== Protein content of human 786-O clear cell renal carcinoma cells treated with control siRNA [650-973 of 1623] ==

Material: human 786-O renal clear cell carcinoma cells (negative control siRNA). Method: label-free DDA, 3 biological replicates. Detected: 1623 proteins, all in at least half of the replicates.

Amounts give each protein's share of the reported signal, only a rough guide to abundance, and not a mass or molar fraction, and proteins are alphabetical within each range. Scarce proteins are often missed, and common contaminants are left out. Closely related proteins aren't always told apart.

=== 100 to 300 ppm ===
Succinate dehydrogenase [ubiquinone] flavoprotein subunit, mitochondrial (A0A494C1T6); Transforming protein RhoA (A0A994J514); Cytoplasmic aconitate hydratase (ACO1); Cytosolic acyl coenzyme A thioester hydrolase (ACOT7); Alpha-actinin-1 (ACTN1); Actinin alpha 2 (ACTN2); Aminoacyl tRNA synthetase complex interacting multifunctional protein 1 (AIMP1); Aldo-keto reductase family 1 member A1 (AKR1A1); CD166 antigen (ALCAM); Acidic leucine-rich nuclear phosphoprotein 32 family member E (ANP32E); Apoptosis inhibitor 5 (API5); Actin-related protein 2/3 complex subunit 3 (ARPC3); Sodium/potassium-transporting ATPase subunit alpha-4 (ATP1A4); Sodium/potassium-transporting ATPase subunit beta-3 (ATP1B3); Sarcoplasmic/endoplasmic reticulum calcium ATPase 2 (ATP2A2); BH3-interacting domain death agonist (BID); Caveolin-1 (CAV1); Carbonyl reductase [NADPH] 3 (CBR3); CD2-associated protein (CD2AP); CD70 antigen (CD70); Protein CDV3 homolog (CDV3); Cofilin-2 (CFL2); Cytoskeleton-associated protein 5 (CKAP5).
Chloride intracellular channel protein 4 (CLIC4); Procollagen galactosyltransferase 1 (COLGALT1); COP9 signalosome complex subunit 4 (COPS4); Cytochrome c oxidase subunit 7A2, mitochondrial (COX7A2); Oxygen-dependent coproporphyrinogen-III oxidase, mitochondrial (CPOX); Cold shock domain-containing protein E1 (CSDE1); Cysteine and glycine-rich protein 1 (CSRP1); Catenin beta-1 (CTNNB1); CTP synthase (CTPS1); NADH-cytochrome b5 reductase (CYB5R3); Cytochrome c1, heme protein, mitochondrial (CYC1); DNA damage-binding protein 1 (DDB1); 2,4-dienoyl-CoA reductase [(3E)-enoyl-CoA-producing], mitochondrial (DECR1); DnaJ homolog subfamily C member 9 (DNAJC9); Dynamin-1 (DNM1); Dynamin-1-like protein (DNM1L); Developmentally-regulated GTP-binding protein 1 (DRG1); Destrin (DSTN); Cytoplasmic dynein 1 light intermediate chain 2 (DYNC1LI2); Dynein light chain roadblock-type 2 (DYNLRB2); Eukaryotic translation initiation factor 2A (EIF2A); Interferon-induced, double-stranded RNA-activated protein kinase (EIF2AK2); Eukaryotic translation initiation factor 2 subunit 2 (EIF2S2).
Eukaryotic translation initiation factor 2 subunit 3B (EIF2S3B); Eukaryotic translation initiation factor 3 subunit I (EIF3I); Eukaryotic translation initiation factor 3 subunit K (EIF3K); Eukaryotic translation initiation factor 5 (EIF5); Band 4.1-like protein 2 (EPB41L2); Endoplasmic reticulum resident protein 44 (ERP44); ATPase GET3 (GET3); Guanine nucleotide-binding protein G(I)/G(S)/G(O) subunit gamma-12 (GNG12); N-acetylglucosamine-6-sulfatase (GNS); Golgi phosphoprotein 3 (GOLPH3); Glyoxylate reductase/hydroxypyruvate reductase (GRHPR); GrpE protein homolog 1, mitochondrial (GRPEL1); Peptidase M24 domain-containing protein (H0YIN7); Histone H3.3 (H3-3A); 3-hydroxyacyl-CoA dehydrogenase (HADH); Histidine--tRNA ligase, cytoplasmic (HARS1); Host cell factor 1 (HCFC1); Hepatoma-derived growth factor (HDGF); Hexokinase-1 (HK1); Heterogeneous nuclear ribonucleoprotein U-like protein 2 (HNRNPUL2); Heat shock 70 kDa protein 1A (HSPA1A); Heat shock 70 kDa protein 4L (HSPA4L); E3 ubiquitin-protein ligase HUWE1 (HUWE1).
Intercellular adhesion molecule 1 (ICAM1); Insulin-like growth factor 2 mRNA-binding protein 3 (IGF2BP3); Inverted formin 2 (INF2); Importin-9 (IPO9); Integrin alpha-3 (ITGA3); Lysine--tRNA ligase (KARS1); Lysosome-associated membrane glycoprotein 1 (LAMP1); Plastin-2 (LCP1); Leucine-rich repeat-containing protein 47 (LRRC47); Heterogeneous nuclear ribonucleoprotein L RRM domain-containing protein (M0R076); Microtubule-associated protein 1B (MAP1B); DNA replication licensing factor MCM2 (MCM2); NADP-dependent malic enzyme (ME1); DNA mismatch repair protein Msh2 (MSH2); Cytochrome c oxidase subunit 2 (MT-CO2); NSF attachment protein alpha (NAPA); NADH dehydrogenase [ubiquinone] iron-sulfur protein 3, mitochondrial (NDUFS3); Glycylpeptide N-tetradecanoyltransferase 1 (NMT1); Puromycin-sensitive aminopeptidase-like protein (NPEPPSL1); 5'-nucleotidase (NT5E); ADP-sugar pyrophosphatase (NUDT5); Platelet-activating factor acetylhydrolase IB subunit alpha2 (PAFAH1B2); Poly [ADP-ribose] polymerase 1 (PARP1).
28 kDa heat- and acid-stable phosphoprotein (PDAP1); Pyruvate dehydrogenase E1 component subunit alpha, somatic form, mitochondrial (PDHA1); PDZ and LIM domain protein 7 (PDLIM7); Phosphatidylethanolamine-binding protein 1 (PEBP1); Prefoldin subunit 2 (PFDN2); Prefoldin subunit 5 (PFDN5); Prefoldin subunit 6 (PFDN6); Membrane-associated progesterone receptor component 1 (PGRMC1); Protein phosphatase 1 regulatory subunit 7 (PPP1R7); cAMP-dependent protein kinase type I-alpha regulatory subunit (PRKAR1A); Pre-mRNA-processing factor 19 (PRPF19); Ribose-phosphate pyrophosphokinase 2 (PRPS2); Proteasome subunit beta type-10 (PSMB10); Proteasome subunit beta (PSMB9); 26S proteasome non-ATPase regulatory subunit 12 (PSMD12); 26S proteasome non-ATPase regulatory subunit 4 (PSMD4); 26S proteasome non-ATPase regulatory subunit 6 (PSMD6); 26S proteasome non-ATPase regulatory subunit 7 (PSMD7); 26S proteasome non-ATPase regulatory subunit 8 (PSMD8); Polypyrimidine tract-binding protein 3 (PTBP3); Pituitary tumor-transforming gene 1 protein-interacting protein (PTTG1IP); KH domain-containing RNA-binding protein QKI (QKI); Ras-related protein Rab-10 (RAB10).
Histone-binding protein RBBP7 (RBBP7); RNA binding motif protein 39 (RBM39); Rho-related GTP-binding protein RhoC (RHOC); Large ribosomal subunit protein uL1 (RPL10A); Large ribosomal subunit protein eL13 (RPL13); Small ribosomal subunit protein uS17 (RPS11); Small ribosomal subunit protein uS8 (RPS15A); Sterol carrier protein 2 (SCP2); Splicing factor 3B subunit 2 (SF3B2); Neutral amino acid transporter B(0) (SLC1A5); Tricarboxylate transport protein, mitochondrial (SLC25A1); ADP/ATP translocase 3 (SLC25A6); Structural maintenance of chromosomes protein 2 (SMC2); U1 small nuclear ribonucleoprotein 70 kDa (SNRNP70); U2 small nuclear ribonucleoprotein A' (SNRPA1); Small nuclear ribonucleoprotein-associated proteins B and B' (SNRPB); Small nuclear ribonucleoprotein E (SNRPE); Small nuclear ribonucleoprotein G (SNRPG); Nuclear autoantigen Sp-100 (SP100); Sulfide:quinone oxidoreductase, mitochondrial (SQOR); Spermidine synthase (SRM); Signal recognition particle 14 kDa protein (SRP14); Signal recognition particle subunit SRP68 (SRP68).
Serine/arginine repetitive matrix protein 2 (SRRM2); Serine/arginine-rich splicing factor 10 (SRSF10); Serine/arginine-rich splicing factor 2 (SRSF2); Translocon-associated protein subunit delta (SSR4); FACT complex subunit SSRP1 (SSRP1); Spermatid perinuclear RNA-binding protein (STRBP); Succinate--CoA ligase [GDP-forming] subunit beta, mitochondrial (SUCLG2); Threonine--tRNA ligase 2, cytoplasmic (TARS3); Transcription elongation factor A protein 1 (TCEA1); Mitochondrial import inner membrane translocase subunit TIM50 (TIMM50); Transformer-2 protein homolog beta (TRA2B); Multifunctional methyltransferase subunit TRM112-like protein (TRMT112); Thioredoxin domain-containing protein 17 (TXNDC17); Ubiquitin-associated protein 2-like (UBAP2L); Ubiquitin-conjugating enzyme E2 D3 (UBE2D3); Ubiquitin-conjugating enzyme E2 K (UBE2K); Ubiquitin-conjugating enzyme E2 L5 (UBE2L5); NEDD8-conjugating enzyme Ubc12 (UBE2M); Putative ubiquitin-conjugating enzyme E2 N-like (UBE2NL); UBX domain protein 1 (UBXN1); Uridine 5'-monophosphate synthase (UMPS); Regulator of nonsense transcripts 1 (UPF1); Transitional endoplasmic reticulum ATPase (VCP).
Xaa-Pro aminopeptidase 1 (XPNPEP1).

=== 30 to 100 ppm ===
ATP-binding cassette sub-family E member 1 (ABCE1); Low molecular weight phosphotyrosine protein phosphatase (ACP1); Adenosine deaminase RNA specific (ADAR); Apoptosis inducing factor mitochondria associated 1 (AIFM1); Adenylate kinase isoenzyme 1 (AK1); Aflatoxin B1 aldehyde reductase member 2 (AKR7A2); Aflatoxin B1 aldehyde reductase member 4 (AKR7L); aldehyde dehydrogenase (NAD(+)) (ALDH7A1); AP-1 complex subunit gamma-1 (AP1G1); AP-2 complex subunit alpha-1 (AP2A1); Acylamino-acid-releasing enzyme (APEH); V-type proton ATPase subunit B, kidney isoform (ATP6V1B1); Large proline-rich protein BAG6 (BAG6); Myc box-dependent-interacting protein 1 (BIN1); Complement component 1 Q subcomponent-binding protein, mitochondrial (C1QBP); Calpain small subunit 1 (CAPNS1); Tetraspanin (CD81); Clustered mitochondria protein homolog (CLUH); Catechol O-methyltransferase (COMT); Coatomer subunit gamma-2 (COPG2); COP9 signalosome complex subunit 2 (COPS2); COP9 signalosome complex subunit 8 (COPS8); Coatomer subunit zeta (COPZ1); Coronin-1B (CORO1B); Cytochrome c oxidase subunit 5B, mitochondrial (COX5B); Adapter molecule crk (CRK).
Cartilage-associated protein (CRTAP); Catenin alpha-1 (CTNNA1); Catenin delta 1 (CTNND1); Cathepsin B (CTSB); Small ribosomal subunit protein mS29 (DAP3); dCTP pyrophosphatase 1 (DCTPP1); D-dopachrome decarboxylase (DDT); ATP-dependent RNA helicase DDX18 (DDX18); Spliceosome RNA helicase DDX39B (DDX39B); Protein DEK (DEK); Delta(24)-sterol reductase (DHCR24); Deoxyhypusine synthase (DHPS); Protein diaphanous homolog 1 (DIAPH1); Dihydrolipoyllysine-residue succinyltransferase component of 2-oxoglutarate dehydrogenase complex, mitochondrial (DLST); DnaJ heat shock protein family (Hsp40) member B1 (DNAJB1); DnaJ heat shock protein family (Hsp40) member C7 (DNAJC7); Protein Dr1 (DR1); Thymidylate kinase (DTYMK); Dynein light chain 1, cytoplasmic (DYNLL1); Eukaryotic translation initiation factor 3 subunit D (EIF3D); Eukaryotic translation initiation factor 5B (EIF5B); Ephrin type-A receptor 2 (EPHA2); Epiplakin (EPPK1); Endoplasmic reticulum aminopeptidase 2 (ERAP2); ERO1-like protein alpha (ERO1A); Electron transfer flavoprotein subunit beta (ETFB).
DUF3456 domain-containing protein (F8W031); Protein FAM3C (FAM3C); Fibrillarin (FBL); RNA 2'-O-methyltransferase FBLL1 (FBLL1); Peptidyl-prolyl cis-trans isomerase FKBP4 (FKBP4); Protein flightless-1 homolog (FLII); UDP-glucose 4-epimerase (GALE); Elongation factor G, mitochondrial (GFM1); Glutamine--fructose-6-phosphate aminotransferase [isomerizing] 2 (GFPT2); Glyoxalase domain-containing protein 4 (GLOD4); Glutaredoxin-related protein 5, mitochondrial (GLRX5); Glutathione reductase, mitochondrial (GSR); Histone H2A type 3 (H2AC25); FAD/NAD(P)-binding domain-containing protein (H3BNX3); Trifunctional enzyme subunit beta, mitochondrial (HADHB); histidine--tRNA ligase (HARS2); HLA class I histocompatibility antigen, A alpha chain (HLA-A); High mobility group protein B1 (HMGB1); High mobility group protein B1-like 1 (HMGB1P1); Heterogeneous nuclear ribonucleoprotein A0 (HNRNPA0); Insulin-like growth factor 2 mRNA-binding protein 2 (IGF2BP2); Ras-related protein Rab-5C (K7ERI8); Kinesin heavy chain isoform 5A (KIF5A); Kinectin (KTN1); Endoribonuclease LACTB2 (LACTB2); LIM and senescent cell antigen-like-containing domain protein 1 (LIMS1).
U6 snRNA-associated Sm-like protein LSm3 (LSM3); Leukotriene A-4 hydrolase (LTA4H); Core histone macro-H2A.1 (MACROH2A1); Mesencephalic astrocyte-derived neurotrophic factor (MANF); Microtubule-associated protein RP/EB family member 1 (MAPRE1); MMS19 nucleotide excision repair protein homolog (MMS19); Mannosyl-oligosaccharide glucosidase (MOGS); Large ribosomal subunit protein mL49 (MRPL49); formate--tetrahydrofolate ligase (MTHFD1L); Metaxin 2 (MTX2); Unconventional myosin-Ie (MYO1E); N-alpha-acetyltransferase 15, NatA auxiliary subunit (NAA15); Asparagine--tRNA ligase, cytoplasmic (NARS1); Condensin complex subunit 1 (NCAPD2); Condensin complex subunit 3 (NCAPG); Chromosome 1 open reading frame 57, isoform CRA_a (NTPCR); Cytosolic Fe-S cluster assembly factor NUBP2 (NUBP2); Nuclear pore complex protein Nup93 (NUP93); Nuclear transport factor 2 (NUTF2); OCIA domain-containing protein 2 (OCIAD2); 2-oxoglutarate dehydrogenase complex component E1 (OGDH); ubiquitinyl hydrolase 1 (OTUB1); Prolyl 4-hydroxylase subunit alpha-2 (P4HA2); Polyadenylate-binding protein 1-like (PABPC1L); Polyadenylate-binding protein 4 (PABPC4); Platelet-activating factor acetylhydrolase IB subunit alpha1 (PAFAH1B3).
Alpha-parvin (PARVA); Poly(rC) binding protein 2 (PCBP2); HCG1985580, isoform CRA_c (PDCD6); Xaa-Pro dipeptidase (PEPD); Phosphopentomutase (PGM2); Phosphatidylinositol-binding clathrin assembly protein (PICALM); Peptidase, mitochondrial processing subunit alpha (PMPCA); NADPH--hemoprotein reductase (POR); Protein arginine N-methyltransferase 5 (PRMT5); ribose-phosphate diphosphokinase (PRPS1L1); Paraspeckle component 1 (PSPC1); Ras-related protein Rab-14 (RAB14); Ras-related protein Rab-5C (RAB5C); Ras-related protein Rab-6B (RAB6B); Rac family small GTPase 2 (RAC2); RNA-binding protein Raly (RALY); Ras-related protein Rap-1A (RAP1A); Ras-related protein Rap-1b-like protein (RAP1BL); Ribonuclease T2 (RNASET2); Replication protein A 70 kDa DNA-binding subunit (RPA1); Replication protein A 32 kDa subunit (RPA2); Large ribosomal subunit protein eL14 (RPL14); Large ribosomal subunit protein eL24 (RPL24); Small ribosomal subunit protein eS4, Y isoform 2 (RPS4Y2); Ribosome-binding protein 1 (RRBP1); Ribonucleoside-diphosphate reductase subunit M2 (RRM2).
Protein S100-A16 (S100A16); Scavenger receptor class B member 2 (SCARB2); Sec1 family domain containing 1 (SCFD1); Protein SEC13 homolog (SEC13); Vesicle-trafficking protein SEC22b (SEC22B); Splicing factor 3A subunit 1 (SF3A1); Endophilin-A2 (SH3GL1); S-phase kinase-associated protein 1 (SKP1); Structural maintenance of chromosomes protein 4 (SMC4); Spermine synthase (SMS); Small nuclear ribonucleoprotein Sm D2 (SNRPD2); Small nuclear ribonucleoprotein Sm D3 (SNRPD3); Protein SON (SON); Sequestosome-1 (SQSTM1); Serrate RNA effector molecule homolog (SRRT); Serine/arginine-rich splicing factor 11 (SRSF11); Translocon-associated protein subunit alpha (SSR1); Double-stranded RNA-binding protein Staufen homolog 1 (STAU1); Stathmin-2 (STMN2); Transducin beta-like protein 3 (TBL3); Mitochondrial import receptor subunit TOM70 (TOMM70); Tropomyosin alpha-4 chain (TPM4); Thymidylate synthase (TYMS); Rho-related GTP-binding protein RhoC (U3KQV3); UDP-N-acetylhexosamine pyrophosphorylase (UAP1); Ubiquitin-conjugating enzyme E2 C (UBE2C).
Ubiquitin-conjugating enzyme E2 variant 1 (UBE2V1); Ubiquitin carboxyl-terminal hydrolase (UCHL5); Synaptic vesicle membrane protein VAT-1 homolog (VAT1); Non-selective voltage-gated ion channel VDAC3 (VDAC3); Vacuolar protein sorting-associated protein 26A (VPS26A); 5'-3' exoribonuclease 2 (XRN2).